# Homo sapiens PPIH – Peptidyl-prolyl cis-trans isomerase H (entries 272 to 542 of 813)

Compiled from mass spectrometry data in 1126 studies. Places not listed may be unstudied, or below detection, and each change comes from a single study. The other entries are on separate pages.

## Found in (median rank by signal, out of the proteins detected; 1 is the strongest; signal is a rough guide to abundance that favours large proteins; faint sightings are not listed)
- dermal microvascular endothelial cells | #1800 of 6700 (2 studies, 1600 to 2000)
- cultured breast cell line | #1800 of 6900 (1 study)
- tonsil | #1600 of 5000 (1 study)
- OCI-AML3 cells | #1400 of 4300 (3 studies, 690 to 2300)
- MFM223 and MDA-MB-231 cells | #1800 of 6900 (1 study)
- T cells | #1300 of 3300 (6 studies, 450 to 2200)
- urothelial tumor cells | #1400 of 3700 (1 study)
- RKO cells | #1600 of 5200 (9 studies, middle half 940 to 2000)
- CD8+ T cells | #1100 of 2600 (3 studies, 980 to 1200)
- microglia | #1900 of 7200 (1 study)
- stem cell-derived islets | #1500 of 4700 (1 study)
- fibroblasts (Homo sapiens with Murine respirovirus) | #1900 of 7300 (1 study)
- gastric cancer cell lines | #1900 of 7500 (1 study)
- hTERT RPE-1 cells | #1900 of 7100 (3 studies, 1500 to 2600)
- Huh7 cells (Homo sapiens with SARS coronavirus) | #1800 of 6500 (1 study)
- tumor | #1800 of 6200 (1 study)
- bone marrow mesenchymal stromal cells | #1600 of 4800 (2 studies, 1400 to 1700)
- HK-2 cells (Homo sapiens with Severe acute respiratory syndrome coronavirus 2) | #1500 of 4300 (1 study)
- RPE1 cells | #1500 of 4600 (3 studies, 1500 to 1900)
- HaCaT cells | #1400 of 3900 (7 studies, 630 to 2700)
- OV81.2 cells | #1900 of 7200 (1 study)
- skin organoid epidermis | #1900 of 7100 (1 study)
- SD-1 cells | #1700 of 5700 (1 study)
- DKFZ-BT40 cells | #1700 of 5600 (1 study)
- H4 neuroglioma cells | #1300 of 3500 (1 study)
- H4 cells | #1600 of 5100 (1 study)
- iPSC-derived podocytes | #1300 of 3400 (1 study)
- SK-MEL-239 cells | #1600 of 4700 (1 study)
- ovarian clear cell carcinoma cells | #1800 of 6100 (1 study)
- thymus | #1300 of 3100 (1 study)
- KMS-34 cells | #1600 of 4700 (1 study)
- CD34+ bone marrow cells | #1500 of 4100 (1 study)
- MCF10A cells | #1600 of 4500 (10 studies, middle half 1200 to 1700)
- urothelial tumoroids | #1400 of 3800 (1 study)
- choroid plexus organoids | #1800 of 6300 (1 study)
- MRC-5 cells (Homo sapiens with Simian adenovirus Y25 with Severe acute respiratory syndrome coronavirus 2) | #1800 of 5900 (1 study)
- testis | #1800 of 5700 (1 study)
- peripheral blood AML blasts | #1700 of 5500 (1 study)
- induced neurons | #1900 of 6700 (4 studies, 1100 to 2500)
- SiHa cells (Homo sapiens with Human papillomavirus type 16) | #1500 of 3900 (1 study)
- iPSC-derived cardiomyocytes | #1800 of 6200 (5 studies, 1400 to 3900)
- umbilical cord blood | #1100 of 2200 (1 study)
- KM12C cells | #1900 of 6800 (1 study)
- pleura | #1700 of 5500 (1 study)
- LNCaP cells | #1800 of 6100 (6 studies, 710 to 2200)
- MNT-1 cells | #1800 of 5800 (2 studies, 1400 to 2200)
- UMRC-2 cells | #1200 of 2400 (1 study)
- SUIT-2 cells | #1100 of 2300 (2 studies, 1100 to 1200)
- TEX cells | #1900 of 6800 (1 study)
- H1792 cells | #1300 of 2900 (1 study)
- 1BR3-hTERT cells | #2000 of 7400 (1 study)
- B cells | #1300 of 2900 (3 studies, 950 to 1500)
- renal proximal tubular epithelial cells | #2000 of 7500 (1 study)
- Hs 766T cells | #1200 of 2400 (2 studies, 1100 to 1200)
- fibroblasts | #1900 of 6800 (5 studies, 780 to 2700)
- HepG2 cells | #1900 of 6400 (18 studies, middle half 1800 to 2300)
- PL-21 cells | #1800 of 5700 (1 study)
- acute myeloid leukemia cells | #1600 of 4300 (1 study)
- myocardium | #1800 of 6000 (1 study)
- MUTZ-3 cells | #1500 of 4200 (1 study)
- MDA-MB-436 cells | #970 of 1600 (1 study)
- MRC-5 cells | #1600 of 4700 (2 studies, 1400 to 1900)
- BeWo b30 cells | #1500 of 4000 (1 study)
- pericytes (Homo sapiens with Severe acute respiratory syndrome coronavirus 2) | #1900 of 6500 (1 study)
- VCaP cells | #1900 of 6300 (2 studies, 1500 to 2300)
- HD-MB03 cells | #1600 of 4300 (2 studies, 1500 to 1700)
- KM12SM cells | #2000 of 6700 (1 study)
- HFFF2 cells (Homo sapiens with Human betaherpesvirus 5) | #2000 of 6800 (1 study)
- GP2d cells | #1900 of 6200 (1 study)
- lung | #2100 of 7300 (4 studies, 1400 to 2400)
- mammary epithelial and breast cancer cell lines | #1600 of 4300 (1 study)
- soleus muscle | #1500 of 3600 (1 study)
- BE(2)-C cells | #2100 of 7400 (1 study)
- T47D cells | #1700 of 4700 (6 studies, 1100 to 3400)
- iPSC-derived neurons | #2000 of 6800 (6 studies, 1300 to 2800)
- HPNE cells | #1700 of 4900 (1 study)
- vertebra | #1900 of 5700 (1 study)
- pericytes (Homo sapiens with Human immunodeficiency virus 1 with Severe acute respiratory syndrome coronavirus 2) | #2000 of 6500 (1 study)
- breast tumor | #1700 of 4600 (5 studies, 1400 to 2400)
- cardiac fibroblasts | #1600 of 3900 (1 study)
- WM-266-4 cells | #1200 of 2500 (1 study)
- CD8+ T cell clones | #1300 of 2800 (1 study)
- N/TERT-1 keratinocytes | #2100 of 6900 (1 study)
- LS174T cells | #1700 of 4700 (2 studies, 1200 to 2200)
- trophoblast stem cells | #1800 of 5200 (2 studies, 1400 to 2200)
- iPSC-derived astrocytes (Homo sapiens with JC polyomavirus) | #2200 of 7600 (1 study)
- neuroepithelial stem cells | #1400 of 3200 (1 study)
- SET-2 cells | #1900 of 5900 (1 study)
- SK-N-SH cells (Homo sapiens with Japanese encephalitis virus) | #1400 of 3200 (1 study)
- iPSC-derived microglia | #2000 of 6500 (3 studies, 1600 to 2600)
- 143B cells | #1700 of 4500 (1 study)
- glioblastoma primary cells | #1400 of 3200 (1 study)
- NT2-D1 cells | #1700 of 4800 (1 study)
- CD3+ T cells | #1400 of 3100 (1 study)
- SNU-387 cells | #2000 of 6300 (2 studies, 1100 to 2900)
- differentiated neurons | #1400 of 3200 (1 study)
- stratum corneum | #1500 of 3500 (1 study)
- DLD-1 cells | #1600 of 3800 (9 studies, middle half 1200 to 1800)
- mesenchymal stem cells | #2000 of 6300 (3 studies, 2000 to 3000)
- SKOV3-IP1 cells | #2000 of 6300 (1 study)
- luminal progenitor cells | #1900 of 5800 (1 study)
- activated CD4+ T cells | #1500 of 3400 (1 study)
- NCI-H929 cells | #2300 of 8500 (1 study)
- Huh7 cells | #2200 of 7200 (9 studies, middle half 1400 to 2700)
- MKL-1 cells (Homo sapiens with Merkel cell polyomavirus) | #1600 of 3900 (1 study)
- coronary artery endothelial cells | #1800 of 4800 (2 studies)
- differentiated neural progenitor cells | #2000 of 5900 (1 study)
- NB4 cells | #1800 of 4900 (2 studies, 1400 to 2200)
- renal proximal tubular epithelial cells (Homo sapiens with BK polyomavirus) | #2200 of 7500 (1 study)
- pancreatic stellate cells | #1700 of 4200 (1 study)
- peripheral blood leukocytes | #1600 of 4100 (1 study)
- cholangiocytes | #2200 of 7500 (1 study)
- HCC1937 cells | #1600 of 4100 (1 study)
- RS4;11 cells | #2000 of 5800 (1 study)
- HPAC cells | #1300 of 2400 (3 studies, 1200 to 2400)
- pancreatic cancer cell lines | #1500 of 3500 (1 study)
- NCI-H1975 cells | #2300 of 7900 (1 study)
- craniopharyngioma | #1900 of 5300 (1 study)
- regulatory T cells | #1400 of 3100 (1 study)
- SIG-M5 cells | #2000 of 5800 (1 study)
- tear fluid | #1400 of 3000 (3 studies, 1400 to 1500)
- patient-derived glioblastoma cells | #1700 of 4100 (1 study)
- HBEC3-KT cells | #1800 of 4600 (1 study)
- triple-negative breast cancer cells | #1200 of 2300 (1 study)
- bone marrow mesenchymal stem cells | #1900 of 5500 (2 studies, 1600 to 2300)
- hCMEC/D3 cells | #1900 of 5500 (2 studies, 1100 to 2800)
- Ewing sarcoma xenograft tumors (Homo sapiens with Mus musculus) | #1900 of 5600 (1 study)
- AGS cells | #1900 of 5300 (3 studies, 1500 to 2900)
- iPSC-derived neural cells | #2400 of 8300 (1 study)
- peripheral blood leukemia cells | #2000 of 5600 (3 studies, 1700 to 2100)
- A549 cells | #2100 of 6500 (24 studies, middle half 1500 to 2700)
- PL45 cells | #1300 of 2500 (1 study)
- HGEK-16 gingival keratinocytes (Homo sapiens with Aggregatibacter actinomycetemcomitans) | #1500 of 3300 (1 study)
- MM6 cells | #2000 of 5900 (1 study)
- 2102Ep cells | #1500 of 3200 (1 study)
- intrahepatic cholangiocarcinoma cell lines | #1400 of 2700 (1 study)
- colorectal tumor | #2100 of 6100 (3 studies, 1500 to 2100)
- enteroids | #2100 of 6300 (1 study)
- colon goblet cells | #2200 of 6800 (1 study)
- BJ-5ta cells | #2100 of 6400 (1 study)
- SK-N-BE(2) cells (Homo sapiens with Human alphaherpesvirus 3) | #2000 of 5600 (1 study)
- SK-N-SH cells (Homo sapiens with West Nile virus) | #1500 of 3200 (1 study)
- bone marrow leukemic blasts | #1200 of 2200 (1 study)
- pericytes | #2200 of 6500 (1 study)
- Capan-2 cells | #1300 of 2400 (3 studies, 1100 to 1900)
- RPTEC/TERT1 cells | #1600 of 3300 (2 studies, 1500 to 1600)
- Caki-2 cells | #1500 of 3300 (1 study)
- HFF-1 cells | #2000 of 5400 (3 studies, 1500 to 2300)
- A549 cells (Homo sapiens with Influenza B virus) | #2000 of 5300 (1 study)
- MO3.13 cells | #1400 of 2600 (2 studies)
- aortic endothelial cells | #2100 of 6100 (2 studies, 1700 to 2500)
- 1411H cells | #1200 of 2100 (1 study)
- HGEK-16 gingival keratinocytes (Homo sapiens with Aggregatibacter aphrophilus) | #1600 of 3300 (1 study)
- OV231 cells | #2300 of 7200 (1 study)
- CFPAC-1 cells | #1300 of 2200 (2 studies)
- JSQ-3 cells | #1600 of 3300 (1 study)
- GAMG cells | #2300 of 7000 (2 studies, 1900 to 2700)
- induced regulatory T cells | #1600 of 3500 (1 study)
- BPH1 cells | #1100 of 1600 (1 study)
- EOL-1 cells | #2100 of 5900 (1 study)
- colorectal adenoma | #2000 of 5200 (2 studies, 1100 to 2800)
- pancreatic neuroendocrine neoplasm | #2300 of 7000 (1 study)
- EA.hy926 cells | #2400 of 7900 (2 studies, 2000 to 2900)
- conventional CD4+ T cells | #1500 of 3000 (1 study)
- LS1034 cells | #2400 of 7900 (1 study)
- tumor pericytes | #2100 of 5600 (1 study)
- NCI-H292 cells | #2100 of 6000 (1 study)
- glioblastoma cells | #2200 of 6400 (5 studies, 960 to 3700)
- skin mast cells | #1500 of 2900 (1 study)
- SK-N-SH cells | #1600 of 3300 (1 study)
- OCI-AML5 cells | #2100 of 5900 (1 study)
- N/TERT keratinocytes | #1900 of 4700 (1 study)
- head and neck squamous cell carcinoma tumor | #2700 of 9200 (1 study)
- HFFF2 cells | #2300 of 6700 (1 study)
- jejunal enteroids | #2300 of 6700 (1 study)
- Calu-3 cells | #2400 of 7400 (2 studies, 1800 to 3000)
- H9 embryonic stem cells | #1900 of 4600 (1 study)
- tumor interstitial fluid | #1300 of 2200 (1 study)
- skin-derived mast cells | #1800 of 4100 (1 study)
- neuroblastoma cells | #1700 of 3800 (1 study)
- prostate cancer organoids | #2400 of 7100 (1 study)
- transplanted colon organoids | #1900 of 4700 (1 study)
- SK-OV-3 cells | #1900 of 4400 (4 studies, 1100 to 2000)
- DU145 cells | #2200 of 6200 (2 studies, 1800 to 2600)
- WPMY-1 cells | #1600 of 3100 (1 study)
- A549-hACE2 cells (Homo sapiens with Severe acute respiratory syndrome coronavirus 2) | #2300 of 6700 (1 study)
- HUVEC-CS cells | #2200 of 5900 (1 study)
- HK-2 cells | #1900 of 4600 (2 studies, 870 to 3000)
- HSMM-C3 cells | #1800 of 4100 (1 study)
- iPS cells | #1900 of 4300 (3 studies, 760 to 1900)
- liver sinusoidal endothelial cells | #2400 of 6800 (1 study)
- AML blasts | #2200 of 5800 (2 studies, 1800 to 2500)
- HPAF-II cells | #1800 of 3800 (2 studies, 1600 to 1900)
- keratinocytes | #1900 of 4200 (5 studies, 1500 to 2300)
- bladder cancer cell lines | #2000 of 4900 (1 study)
- KG-1a cells | #2200 of 6000 (1 study)
- HGEK-16 gingival keratinocytes | #1600 of 3100 (1 study)
- NCI-H1650 cells | #1700 of 3300 (1 study)
- HFFF-TERT fibroblasts (Homo sapiens with Human betaherpesvirus 5) | #2400 of 7000 (2 studies, 2400 to 2500)
- liver metastasis | #2400 of 7000 (1 study)
- breast | #2400 of 6600 (2 studies, 1900 to 2800)
- lung adenocarcinoma cells | #2400 of 7100 (2 studies, 2000 to 2800)
- 786-O cells | #1400 of 2200 (1 study)
- cervical squamous cell carcinoma cells | #2300 of 6300 (1 study)
- KYSE-270 cells | #2600 of 8300 (1 study)
- osteoblasts | #2400 of 7100 (1 study)
- bone marrow reticulocytes | #1200 of 1700 (1 study)
- Mono-Mac-6 cells | #2300 of 6000 (1 study)
- A549-hACE2 cells | #2400 of 6700 (1 study)
- OMM2.3 cells | #1700 of 3300 (1 study)
- dentate gyrus | #2000 of 4900 (1 study)
- iPSC-derived myoblasts | #2200 of 5700 (1 study)
- frontal cortex | #2200 of 5500 (2 studies, 2000 to 2300)
- H1688 cells | #1400 of 2200 (1 study)
- HGEK-16 gingival keratinocytes (Homo sapiens with Aggregatibacter aphrophilus with Aggregatibacter actinomycetemcomitans) | #1700 of 3300 (1 study)
- colon | #2000 of 4400 (5 studies, 1200 to 2400)
- valve interstitial cells | #2600 of 7600 (1 study)
- adipose tissue mast cells | #1600 of 3000 (1 study)
- cardiac organoids | #2100 of 5200 (2 studies, 1800 to 2500)
- blood neutrophils | #1900 of 3900 (8 studies, middle half 1500 to 2400)
- blastocyst | #2300 of 5800 (1 study)
- dermal lymphatic endothelial cells | #2000 of 4600 (1 study)
- proximal tubular epithelial cells | #2400 of 6400 (1 study)
- fibroblasts (Homo sapiens with human cytomegalovirus) | #2400 of 6600 (1 study)
- rectal cancer | #1900 of 4000 (1 study)
- A549 cells (Homo sapiens with Influenza A virus) | #2500 of 7100 (4 studies, 1900 to 2600)
- gingival fibroblasts (Homo sapiens with Human alphaherpesvirus 1) | #2200 of 5200 (1 study)
- pancreatic tumor | #2700 of 8200 (2 studies, 2100 to 3400)
- organotypic epidermis | #2500 of 6700 (1 study)
- mesangial cells | #2500 of 6800 (1 study)
- lung tumor | #2300 of 5700 (4 studies, 1800 to 2800)
- anterior lens capsule | #2200 of 5500 (1 study)
- iPSC-derived cardiac cells | #2500 of 6800 (1 study)
- MDA-MB-415 cells | #1900 of 4000 (1 study)
- patient-derived tumoroids | #2500 of 6600 (1 study)
- RH36 cells | #2000 of 4300 (1 study)
- COR-L24 cells | #2800 of 8500 (1 study)
- endothelial cells | #2000 of 4300 (1 study)
- neural stem cell spheroids | #1600 of 2600 (1 study)
- lymphoblastoid cells | #1800 of 3600 (2 studies, 1700 to 2000)
- skeletal muscle | #2000 of 4400 (4 studies, 1700 to 2800)
- ML-2 cells | #2300 of 5800 (1 study)
- skin | #2000 of 4200 (6 studies, 1800 to 2200)
- HFFF-TERT fibroblasts (Homo sapiens with Vaccinia virus) | #2600 of 6900 (2 studies, 2000 to 3100)
- HFFF-TERT fibroblasts | #2600 of 6900 (2 studies, 2000 to 3200)
- intestinal epithelial cell monolayers | #2300 of 5500 (1 study)
- cartilage chondrocytes | #1700 of 3100 (1 study)
- DKFZ-BT66 cells | #2400 of 5700 (1 study)
- bone marrow plasma cells | #2200 of 4900 (2 studies, 2100 to 2300)
- cerebral cortex | #2300 of 5600 (3 studies, 2200 to 2500)
- IMR-90 cells | #2700 of 7500 (1 study)
- kidney organoids | #1900 of 3800 (2 studies, 1500 to 2400)
- PEO1 cells | #2500 of 6300 (1 study)
- iPSC-derived retinal pigment epithelium | #2700 of 7600 (1 study)
- brain microvascular endothelial cells | #2200 of 4900 (5 studies, 2000 to 3100)
- motor cortex | #1700 of 3000 (1 study)
- endometrium | #2000 of 4000 (1 study)
- cortical organoids | #2200 of 4900 (3 studies, 2000 to 2800)
- SQ20B cells | #1800 of 3200 (1 study)
- CuFi-5 cells | #1900 of 3700 (1 study)
- high-grade glioma | #2200 of 4600 (1 study)
- jejunal mucosa | #2600 of 6400 (1 study)
- BT-20 cells | #2500 of 6000 (2 studies, 2200 to 2800)
- kidney tubular epithelial cells | #3100 of 9200 (1 study)
- A1847 cells | #2100 of 4400 (1 study)
- KG-1 cells | #2500 of 6000 (1 study)
- NB1 cells | #3000 of 8300 (2 studies, 1600 to 4300)
- jejunal enterocytes | #2500 of 6200 (1 study)
- cardiac microtissue | #1900 of 3300 (1 study)
- skull | #2300 of 5100 (1 study)
- ileum | #1900 of 3500 (1 study)